Title: RPL21A Large ribosomal subunit protein eL21A, Saccharomyces cerevisiae

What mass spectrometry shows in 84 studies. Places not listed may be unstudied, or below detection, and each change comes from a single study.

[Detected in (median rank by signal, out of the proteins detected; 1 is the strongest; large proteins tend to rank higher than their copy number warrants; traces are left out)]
• cultured cells  rank 210 of 2800 (72 studies, middle half 83 to 400)
• meiotic cells  rank 230 of 2600 (1 study)
• colonies  rank 310 of 2500 (1 study)

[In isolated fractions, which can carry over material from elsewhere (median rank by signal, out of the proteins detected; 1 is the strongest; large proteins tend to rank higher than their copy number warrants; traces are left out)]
• cultured cells, carbonate-washed membranes  rank 11 of 2900 (1 study)
• cultured cells, crude membranes  rank 28 of 3500 (1 study)
• cultured cells, insoluble fraction  rank 34 of 3000 (2 studies, 30 to 39)
• cultured cells, 24,000 g pellet  rank 51 of 3400 (1 study)
• cultured cells, 78,000 g pellet  rank 51 of 2800 (1 study)
• cultured cells, 12,000 g pellet  rank 59 of 3600 (1 study)
• cultured cells, 6,000 g pellet  rank 68 of 4000 (1 study)
• cultured cells, cytosol  rank 65 of 2600 (1 study)
• cultured cells, 1,000 g pellet  rank 80 of 3900 (1 study)
• cultured cells, 3,000 g pellet  rank 91 of 3900 (1 study)
• cultured cells, soluble fraction  rank 92 of 2700 (3 studies, 47 to 390)
• cultured cells, pellet fraction (high molecular weight complexes)  rank 60 of 830 (1 study)
• cultured cells, ribosomes  rank 110 of 1900 (1 study)
• cultured cells, size-exclusion fraction 6 (high molecular weight)  rank 80 of 580 (1 study)
• cultured cells, size-exclusion fraction 5 (high molecular weight)  rank 84 of 610 (1 study)
• cultured cells, chromatin  rank 280 of 4300 (2 studies, 40 to 530)
• cultured cells, vacuolar membrane  rank 550 of 2600 (1 study)
• cultured cells, nucleus  rank 940 of 3400 (1 study)

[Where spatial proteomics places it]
• ribosome  yeast cells

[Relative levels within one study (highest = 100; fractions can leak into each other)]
• fractions of cultured cells: carbonate-washed membranes 100, crude membranes 69, whole 29, ER membranes, Rtn1 immunoisolation 14
• fractions of cultured cells: 100 kDa filter retentate 100, 30 kDa filter retentate 3, 50 kDa filter retentate 3
• fractions of cultured cells: 78,000 g pellet 100, 24,000 g pellet 45, cytosol 36, 12,000 g pellet 25, down to 6,000 g pellet 18

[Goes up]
• 12 °C vs 30 °C — Saccharomyces cerevisiae bioethanol strain Ethanol Red grown in anaerobic glucose-limited chemostats — 2.5-fold (n=3)
• 0.45 mM H2O2 (15 min) vs untreated, monosome fraction — sucrose gradient fractions of formaldehyde-crosslinked cytoplasmic extracts from Saccharomyces cerevisiae BY4741 cells — 22-fold (n=4)
• 10 mM 3-AT (15 min) vs untreated, monosome fraction — sucrose gradient fractions of formaldehyde-crosslinked cytoplasmic extracts from Saccharomyces cerevisiae BY4741 cells — 29-fold (n=4)

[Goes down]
• tunicamycin (4 h) vs untreated — wild-type Saccharomyces cerevisiae cells grown in SCD medium — 1.8-fold (n=4)
• tunicamycin (4 h) vs untreated, in rpn4 deletion cells — wild-type Saccharomyces cerevisiae cells grown in SCD medium — 1.7-fold (n=4)
• 37 °C for 30 min then recovery at 25 °C vs 25 °C — soluble fraction of Saccharomyces cerevisiae cultures — 1.7-fold (n=3)
• nitrogen limitation (C/N 50) vs carbon limitation — Saccharomyces cerevisiae chemostat cultures at dilution rate 0.2 per hour — 1.5-fold (n=2)
• 42 °C for 60 min vs 25 °C, Hsf1-depleted Msn2/4-deleted cells — Saccharomyces cerevisiae cells — 2.1-fold (n=3)
• Hsf1 depletion with Msn2/Msn4 deletion vs wild type, at 37 °C for 60 min — Saccharomyces cerevisiae cells — 1.9-fold (n=3)
• 10 h vs 0 h in sporulation medium — diploid SK1 budding yeast cells — 1.5-fold (n=3)
• 8 mM DTT (2 h) vs untreated — whole-cell homogenate of Saccharomyces cerevisiae (strain SSY122) cells grown in SCD medium — 2-fold (n=3)
• 2 ug/ml tunicamycin (3 h) vs untreated — whole-cell homogenate of Saccharomyces cerevisiae (strain SSY122) cells grown in SCD medium — 1.7-fold (n=3)